**murA (UDP-N-acetylglucosamine 1-carboxyvinyltransferase) in Rhizobium favelukesii**

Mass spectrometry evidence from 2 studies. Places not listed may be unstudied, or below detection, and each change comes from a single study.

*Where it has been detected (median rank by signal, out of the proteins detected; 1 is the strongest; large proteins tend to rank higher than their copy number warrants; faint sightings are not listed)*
- cultured cells — no. 310 of 3300 (1 study)

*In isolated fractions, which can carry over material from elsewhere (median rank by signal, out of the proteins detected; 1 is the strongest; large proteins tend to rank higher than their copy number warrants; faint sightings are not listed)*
- cultured cells, membranes — no. 190 of 2800 (1 study)
- cultured cells, cytosol — no. 210 of 1800 (1 study)